## Glucosylsphingosine

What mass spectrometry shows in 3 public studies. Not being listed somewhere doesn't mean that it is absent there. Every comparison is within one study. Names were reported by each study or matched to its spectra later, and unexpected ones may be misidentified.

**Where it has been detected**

brain (Mus musculus)	2 studies
HAP1 cells (Homo sapiens)	1 study
HEK293 cells (Homo sapiens)	1 study
iPSC-derived microglia (Homo sapiens)	1 study

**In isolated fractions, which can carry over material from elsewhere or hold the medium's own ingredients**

egg, lipid extract (Apis mellifera)	1 study

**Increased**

human HEK293 cells | GBA1 knockout vs wild type | 31× (n=15)
human HEK293 cells | GBA1 E326K variant vs wild type | 4.9× (n=30)
human HEK293 cells | GBA1 L444P variant vs wild type | 6.1× (n=14)
human iPSC-derived microglia-like cells (iMG) | GBA1 knockout vs wild type | 190× (n=3)
human iPSC-derived microglia-like cells (iMG) | GBA1 E326K variant vs wild type | 6.5× (n=3)